== COMMD2, COMM domain containing 2, Bos taurus ==

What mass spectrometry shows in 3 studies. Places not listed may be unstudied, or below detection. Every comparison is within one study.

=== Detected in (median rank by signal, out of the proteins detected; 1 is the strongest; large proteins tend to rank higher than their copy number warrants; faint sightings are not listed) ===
* kidney; no. 2500 of 5200 (1 study)
* arcuate nucleus; no. 2600 of 4300 (1 study)
* myoblasts; no. 3400 of 4800 (1 study)

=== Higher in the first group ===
* conventional differentiation medium vs undifferentiated myoblasts in myoblast medium, in primary bovine myoblast lines derived from skeletal muscle and expanded in culture: 1.7-fold (n=2)